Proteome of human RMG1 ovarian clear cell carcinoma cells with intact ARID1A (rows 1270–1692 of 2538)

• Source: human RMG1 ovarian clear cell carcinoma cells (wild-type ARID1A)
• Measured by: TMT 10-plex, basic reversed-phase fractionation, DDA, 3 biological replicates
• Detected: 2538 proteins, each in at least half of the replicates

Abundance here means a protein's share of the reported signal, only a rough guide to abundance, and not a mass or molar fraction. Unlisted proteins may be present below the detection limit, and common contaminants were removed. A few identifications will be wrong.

symbol	abundance (ppm)
AK1/AK5	130
XPO7	130
RAB35	130
WDR82	130
SCARB1	130
NDUFV1	130
ZNF114	130
NDRG1	130
PSMB2	130
PDF	130
HMGB1P1/HMGB1	130
DPY30	130
RPS6KB1	130
CDK5RAP3	130
PYM1	130
HDGF	130
MCM3	130
UBE2V2	130
RBM10	130
UQCRFS1/UQCRFS1P1	130
SH2D4A	130
PPM1B	130
DNAJB1	130
PRMT5	130
HMOX2	130
ARG2	130
MAGOH	130
HIP1R	130
NIPSNAP2	130
MCCC2	130
DYNC1LI1	130
UBXN4	130
KIF2A	130
UTRN	130
PTPN23	130
SEPTIN2	130
MDC1	130
PTPMT1	130
CNBP	130
MARCKSL1	130
FMNL2	130
APLP2	130
RRP9	130
NARS1	120
LUC7L3	120
UTP15	120
RRP15	120
SUPT5H	120
BLMH	120
MACROH2A2	120
DIABLO	120
MAVS	120
PCYOX1	120
GATB	120
PTPN1	120
TXLNA	120
DDX23	120
UTP18	120
LBR	120
BOLA2	120
EIF3E	120
SNX1	120
GRHPR	120
TARS2	120
SIRPA/SIRPB1	120
UTP3	120
PPAN	120
USP14	120
NIFK	120
ECPAS	120
ZMPSTE24	120
GNL2	120
ARFGEF1	120
EWSR1	120
USP7	120
DDX42	120
NCKAP1	120
COPG2	120
BCL3	120
PMM2	120
MCM4	120
SCAMP4	120
PABPN1	120
CHCHD2/CHCHD2P9	120
USP9X/USP9Y	120
CHORDC1	120
PPID	120
CYRIB/CYRIA	120
PPA2	120
FDPS	120
RBM17	120
PRP4K	120
TMEM214	120
IL18	120
UCHL3	120
ESRP1	120
KRR1	120
MRPL9	120
PDHB	120
GTF3C4	120
RBM22	120
RIDA	120
PSMD5	120
UBAC2	120
SNRPN/SNRPB	120
POLR2A	120
EHD4	120
H1-3	120
AP3B1	120
BANF1	120
ATP5F1C	120
PFDN5	120
BLVRB	110
SEPTIN9	110
NOSIP	110
YWHAB	110
BLVRA	110
NLRC3	110
RIF1	110
CTH	110
AGRN	110
NDUFA7	110
TMED4	110
STOM	110
TJP1	110
GMPS	110
SPTLC2	110
DERL1	110
IMP4	110
DHRS7	110
RBMXL1	110
DDT/DDTL	110
KYAT3	110
TMOD1	110
TTLL12	110
SMARCC2	110
TMX2	110
PAPSS2	110
CNOT3	110
NDUFV2	110
MRPS31	110
GMPR2	110
CNN2	110
SCAMP2	110
FILIP1	110
TIMM13	110
PLCB4	110
RETSAT	110
DDI2	110
GALNT7	110
SPCS2	110
DOCK7	110
WDR74	110
FAHD2A/FAHD2B	110
RFC4	110
PRAF2	110
ESRP2	110
ARPC1A	110
PWP2	110
NOTCH3	110
RAI14	110
PGLS	100
PDXK	100
CPSF3	100
OPA1	100
MRPL13	100
NOC2L	100
PRPF31	100
ZPR1	100
STUB1	100
CYB5R3	100
CDK1	100
SMC2	100
TM9SF2	100
IK	100
SPATS2L	100
GOLM1	100
WDR43	100
FASTKD5	100
EIF4E	100
TRMT112	100
MAIP1	100
PCYT1A	100
HNRNPUL1	100
EHMT1	100
CYBA	100
CIAPIN1	100
GATAD2A	100
SEC62	100
DHX37	100
SUMF2	100
RAP1A/RAP1B	100
AHCTF1	100
TES	100
RBM26	100
EIF2S2	100
SLC25A1	100
STAU1	100
PSMB3	100
PLBD2	99
YBX3	99
ACTR1A/ACTR1B	99
TPP2	99
CLPB	99
ELOB	99
AP2S1	99
GNAS	98
POLR1C	98
LSG1	98
GBF1	98
PCYT2	98
DNAJB11	98
GTF2F1	98
SEPTIN11	98
BRIX1	98
NEU1	98
LNPEP	97
GRB7	97
ENSA	97
GOLGA3	97
DR1	97
SUCLG2	97
HPRT1	97
MSI2	96
NPLOC4	96
ETFDH	96
OCRL	96
LIMS1	96
TBC1D5	96
STRN3	96
STRAP	95
MCTS1	95
CARHSP1	95
RAB3GAP2	95
MRPL37	95
DDX10	95
TMOD3	95
LSM8	95
MRPL45	95
ARHGEF1	95
GMDS	95
NHP2	95
B2M	95
MCM2	95
PRPF4	95
ABHD11	94
TRAM1	94
DPP7	94
COMT	94
MRPL18	93
SCYL1	93
CLTB	93
CARM1	93
CHMP4A	93
U2AF2	93
YARS2	93
PCM1	93
MRPL17	93
PRRC2A	93
SPON1	92
SVIP	92
ACAT2	92
DDX6	92
SEC63	92
TRIOBP	92
OLA1	92
ADD3	91
PFDN6	91
TINAGL1	91
LPCAT3	91
NAXE	91
THOP1	91
THOC5	91
STAT3	91
GSTK1	90
DIDO1	90
PPP5C	90
ASCC3	90
PHF5A	90
AP1M2	90
TPD52L1	90
MSTO1	90
STT3B	90
FUCA1	90
GRWD1	90
IRS2	89
HK2	89
DAZAP1	89
UBA3	89
MCM7	89
SURF1	89
GIGYF2	89
MET	89
NADK2	89
LSM6	89
PAK4	88
GOSR1	88
RAB13	88
CCDC6	88
EXOC4	88
GSPT1/GSPT2	88
FNDC3B	88
ROCK2	88
C8orf33	87
SNW1	87
MRPL10	87
SRP68	87
CNPY3	87
PLS3	87
SNF8	86
PPFIA1/PPFIA4/PPFIA3	86
CKAP5	86
TOMM6	86
RPS6KA1/RPS6KA3	86
ATXN2	86
NUP133	86
SIN3A	86
RHPN2	85
AATF	85
COASY	85
RANBP3	85
EI24	85
GNPDA1	85
OXA1L	85
NPC2	85
FERMT2	84
RAB9A	84
ITPRID2	84
VIM	84
SNTB1	84
SF3A3	84
NDUFAF7	84
UBTF	84
RFT1	84
MCU	84
MIA3	83
OSBP	83
NFS1	83
RPS12	83
ANAPC7	83
EMC1	83
MYO1B	83
ANAPC1	83
PFKL	83
DDX19A/DDX19B	82
SAMHD1	82
MRPL19	82
SRSF4	82
HLA-A/HLA-H	82
RBKS	82
SCFD1	82
TARDBP	82
TLE3/TLE1/TLE4	82
CNOT2	82
VPS13C	82
HERC2	81
NDUFA13	81
PSMB8	81
RB1	81
RANBP1/PKIB	81
IREB2	81
METAP1	81
GMPPB	81
EXOSC10	81
SLX9	80
CPOX	80
FNDC3A	80
GOLGA4	80
MRPS27	80
RNASET2	80
ACADSB	80
ITPR3	80
HSDL1	80
SLC25A20	79
ADAM9	79
MCM6	79
WFS1	79
METAP2	79
GTF2F2	79
USP47	79
ITM2B	79
TMA7B/TMA7	79
GLG1	79
LACTB2	78
MRPL21	78
XRCC1	78
FAS	78
IRGQ	78
MEAF6	78
PNO1	77
UBA52/RPS27A/UBB/…	77
WNK1	77
ZC3H4	77
DUSP3	77
PALS2	77
SCAMP1	77
TBCD	77
PDIA5	77
NDUFA8	76
LDLR	76
LARP7	76
ATP6V1G1	76
MRPS18A	76
TIMM23	76
FIP1L1	76
EIF2B5	76
WDR36	76
GIPC1	76
NCAPD2	76
GALNT2	76
MAP7	76
PSMD9	76
SMPD4	76
QKI	75
CENPF	75
PDS5A	75
MARCKS	75
SRI	75
RIC8A	74
TFIP11	74
MARS2	74
NUP214	74
SEC24D	74